## Bacillus subtilis argH Argininosuccinate lyase

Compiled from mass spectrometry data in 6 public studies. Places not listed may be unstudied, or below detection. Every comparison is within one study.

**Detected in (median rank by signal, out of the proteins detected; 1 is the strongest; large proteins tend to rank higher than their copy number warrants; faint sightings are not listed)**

pellicle biofilm: #280 of 2500 (1 study)
spores: #620 of 1800 (1 study)
cultured cells: #570 of 1400 (4 studies, 200 to 860)

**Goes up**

transition phase vs late exponential phase, wild type [Bacillus subtilis 168 cells grown in LB]: quantified only in WT transition (n=4)

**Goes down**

30 min at 54 °C vs before heat shock, ymcA deletion [Bacillus subtilis cultures grown in LB medium at 37 °C]: 2-fold (n=3)
60 min at 54 °C vs before heat shock, ymcA deletion [Bacillus subtilis cultures grown in LB medium at 37 °C]: 2.3-fold (n=3)
20 h vs 8 h of biofilm growth [pellicle biofilm of Bacillus subtilis NCIB 3610]: 1.9-fold (n=3)
32 h vs 8 h of biofilm growth [pellicle biofilm of Bacillus subtilis NCIB 3610]: 1.8-fold (n=3)